Title: Metabolites in cecal contents of untreated female control mice (rows 1–359 of 718)

Cecal contents of female mice serving as untreated controls in a β-glucuronidase inhibitor experiment were profiled by untargeted mass spectrometry. The inhibitor in that experiment, D-glucaro-1,4-lactone, blocks bacterial β-glucuronidases, enzymes that release bilirubin and other compounds from their glucuronide conjugates; these mice did not receive it. The study links this bacterial activity to suppression of host pancreatic proteases in the gut lumen.

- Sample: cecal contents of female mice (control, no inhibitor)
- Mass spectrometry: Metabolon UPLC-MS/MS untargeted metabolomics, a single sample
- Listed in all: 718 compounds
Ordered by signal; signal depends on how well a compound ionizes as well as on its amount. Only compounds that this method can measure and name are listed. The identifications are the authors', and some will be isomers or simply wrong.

Linoleic acid; Leucine; Oleic acid or Vaccenic acid; Isoleucine; Glutamic acid; Phenylalanine; Arginine; Proline; Valine; Methionine; Palmitic acid; Lysine; beta-Muricholic acid; FA 18:3; Imidazolepropionic acid; Alanine; Glutamine; Aspartic acid; N,N,N-Trimethyl-5-aminovaleric acid; Threonine; Tryptophan; 5-Aminovaleric acid; Tyrosine; Choline; Citrulline; Malonic acid; N,N,N-Trimethyl-alanylproline betaine; 3-(3-Hydroxyphenyl)propionic acid; Glucose.
Creatine; N,N-Dimethylalanine; Palmitoleic acid; Serine; Hypoxanthine; Deoxycarnitine; Cholic acid; FA 15:0; Phosphate; Butyric acid or Isobutyric acid; Nicotianamine; Myristic acid; Glyceric acid; Genistein; alpha-Tocopherol; Inosine; EPA; Lactobionic acid; Deoxycholic acid; Arachidonic acid; Citric acid; FA 20:1; Carboxyethyl-GABA; Nicotinic acid riboside; Nicotinamide; Pentadecanoic acid; Urocanic acid; 1-Methylnicotinamide; Succinic acid.
3-(4-Hydroxyphenyl)propionic acid; Spermidine; Carnitine; 13-HODE or 9-HODE; Asparagine; Guanine; Pipecolic acid; Lactic acid; 4-Pyridoxic acid; Cytidine; Sulfate (tentative); Uridine; Phosphocholine; N-Methylproline; Fructosyllysine; gamma-Tocopherol or beta-Tocopherol; Guanosine; Taurine; N6-Carboxyethyllysine; Daidzein; DHA; Glycylleucine; 7-Ketodeoxycholic acid; Glycylvaline; Methionine sulfoxide; 2-Oxindole-3-acetic acid; Betaine; Histidine; Maltol.
N-Acetylglucosamine or N-Acetylgalactosamine; N-Acetylputrescine; N,N-Dimethyl-Pro-Pro; 1-Methyl-5-imidazolelactic acid; Glycine; Valeric acid; 2-Isopropylmalic acid; N-Acetylglutamic acid; Pantothenic acid; Carotene diol; 3-Hydroxy-3-methylglutaric acid; Ursodeoxycholic acid sulfate; N-Carbamoylputrescine; N6-Carboxymethyllysine; N-Acetylhistamine; MG 18:2; Pheophytin a; N-Methyl-GABA; N-Acetylcadaverine; N,N-Dimethylvaline; ADMA or SDMA; MG 18:1; Glycylisoleucine; Fumaric acid; Equol; Gluconic acid; 5-Hydroxypicolinic acid; Malic acid; Ferulic acid.
Pyroglutamic acid; PC 16:0/18:2; trans-4-Hydroxyproline; FA 20:0; CAR 18:1;DC (tentative); Stearidonic acid; FA 8:0; Ornithine; Stachydrine; N1,N8-Diacetylspermidine (tentative); Adenine; FA 16:2; PE 16:0/18:2; 3-Dehydrodeoxycholic acid; Valylleucine; PC 16:0/18:1; 25-Hydroxycholesterol sulfate; 6-Hydroxydaidzein; Xanthine; I-Urobilinogen; FA 20:3; N-Acetylaspartic acid; 10-Hydroxystearic acid; FA 22:1; 1-Methyl-5-imidazoleacetic acid; 12-Ketolithocholic acid; Glycerophosphoethanolamine; CAR 2:0; FA 22:5.
N6,N6,N6-Trimethyllysine; 4-Hydroxycinnamic acid; Pyridoxal; FA 16:3; 4-Methyl-2-oxopentanoic acid; FA 17:1; Cer 18:1;O2/16:0; 2-Hydroxyisovaleric acid; Creatinine; CAR 4:0; Sphinganine; Stigmastadienone; Uracil; Formiminoglutamic acid; Erythronic acid (tentative); Glycerol; Threonic acid; Glycerophosphocholine; beta-Sitosterol; delta-Tocopherol; N-Acetylisoputreanine; Leucylglycine; beta-Alanine; D-Urobilin; N,N-Dimethyl-5-aminovaleric acid; Cholesterol; N-Acetyl-1-methylhistidine (tentative); 2,6-Dihydroxybenzoic acid; SM 34:1;O2.
Alanylleucine; Pyridoxine; Cholic acid sulfate; 3-Methyl-2-oxopentanoic acid; Nicotinic acid mononucleotide; DG 18:2_18:2 (tentative); N1-Acetylspermidine or N8-Acetylspermidine; 3,5-Dihydroxyphenylpropionic acid; Methylphosphate; CMP; alpha-Tocopherol acetate; Cysteine; CAR 3:0; Tyramine; FA 20:2; Gentisic acid; Nicotinic acid; Xanthurenic acid; 6-Oxopiperidine-2-carboxylic acid; N-Acetylneuraminic acid; N-Acetylproline; Pheophorbide A; Glycerol 3-phosphate; Cholest-4-en-3-one; DG 18:1_18:2; Feruloylputrescine; Glycerophosphoglycerol; PC 18:1/18:2 (tentative); Dehydroabietic acid.
2-Aminophenol; Ursodeoxycholic acid; 2-Pyrrolidineacetic acid; Thymidine; Imidazoleacetic acid; Soyasaponin I; Carboxymethylproline; Phytosphingosine; Glycitein; Indole-3-carboxaldehyde; 2-Hydroxyglutaric acid; Leucylalanine; Deoxycholic acid 3-sulfate; 2-Hydroxysebacic acid; 4-Guanidinobutanoic acid; Azelaic acid; LPE 16:0; Pinitol; Trigonelline; 2,3-Dihydroxyisovaleric acid; Triethanolamine; Chenodeoxycholic acid sulfate; Lys-Leu; Adenosine; 3-Dehydrocholic acid; N-Acetylmethionine; Glutamic acid gamma-methyl ester; Apigenin; 1-Methylhypoxanthine.
N-Acetyl-beta-glucosaminylamine; Arabinose; Oleanolic acid; S-Sulfocysteine; Quinic acid; Formononetin; Pyridoxamine; Indolelactic acid; Arabonic acid or Xylonic acid; Dihydroferulic acid; 2-Hydroxybehenic acid; PE P-16:0/18:1 (tentative); Methylmalonic acid; DG 18:2_18:3 (tentative); Cholesterol sulfate; PC 16:0/16:0; 2-Oxoarginine (tentative); LPC 16:0; Mannitol or Sorbitol; LPE 18:0; PE 18:0/18:2 (tentative); 2-Keto-3-deoxygluconic acid; N1-Methyl-4-pyridone-3-carboxamide; PE 16:0/18:1; LPC 18:0; FA 10:0; Oxindolylalanine; 2-Hydroxynervonic acid (tentative); Biochanin A.
N-Carboxymethylalanine; Histamine; Isovaleric acid; Soyasaponin III; Agmatine; Salicylic acid; PC 18:0/18:1; Tricarballylic acid; 2'-Deoxycytidine; CAR 6:0;DC; Oxalic acid; gamma-Glutamylglycine; Lyxonic acid; CAR 5:0;DC; gamma-Glutamyl-epsilon-lysine; Benzoic acid; Argininosuccinic acid; Campesterol; Uridine 2',3'-cyclic phosphate; Succinylcarnitine; gamma-Tocotrienol; gamma-Glutamylmethionine; 2-Hydroxyisocaproic acid; Tauromuricholic acid; AMP; Cyclo(His-Pro); 12,13-DiHOME; N-Acetylthreonine; FA 19:1.
N1-Methyl-2-pyridone-5-carboxamide; N6-Methyllysine; N-Acetylmethionine sulfoxide; Stachyose; FA 6:0; Enterolactone; 4-Hydroxybenzoic acid; PC 18:2/18:2; Ectoine; Picolinic acid; N-Formylmethionine; N-Acetylhistidine; N-alpha-Acetylornithine; UMP; Lithocholic acid; NMN; Cer 18:0;O2/16:0; Oleoyl ethanolamide; MGDG 16:0_18:2 (tentative); Soyasaponin II; Isopimaric acid; PC 16:0/20:4; 12-Dehydrocholic acid; 3-Hydroxyhexadecanoic acid; Aconitic acid; Threonylphenylalanine; N-Acetylarginine; PE 18:1/18:2 (tentative); 1-Methyluric acid.
Cysteinylglycine; 3-Hydroxyisovaleric acid; Glycerophosphoserine (tentative); Thiamine; Imidazolelactic acid; 9,10-DiHOME; N-Acetylmuramic acid; cis-Urocanic acid; Isoleucylglycine; Deoxymugineic acid; Bilirubin; Leucylglutamine (tentative); Nicotinamide riboside; Pantoic acid; N-Acetylalanine; DG 16:0_18:2 (tentative); 3-Ketosphinganine; 1-Pyrroline-5-carboxylic acid; Protoporphyrin IX; 2-Hydroxy-3-methylvaleric acid; LPE P-18:0 (tentative); Gulonic acid (tentative); 2-Hydroxy-4-(methylthio)butanoic acid; PE 18:0/18:1; Citraconic acid or Glutaconic acid; Methylsuccinic acid; N6-Formyllysine; 2-Piperidinone; Ribose.
3-Methyl-2-oxobutanoic acid; 1-Methyl-4-imidazoleacetic acid; 2-Oxoglutaric acid; 2-Hydroxypalmitic acid; Palmitoyl ethanolamide; Octadecenedioic acid; Phe-Gly; Uric acid; Diethanolamine; 4-Hydroxyphenylpyruvic acid; gamma-Glutamyllysine.

Unconjugated bile acids such as beta-muricholic, cholic and deoxycholic acid are among the abundant metabolites, alongside bacterial fermentation products like imidazolepropionic acid, 5-aminovaleric acid and 3-(3-hydroxyphenyl)propionic acid, consistent with an active gut microbiota. The exact microbiota status of these mice is not described.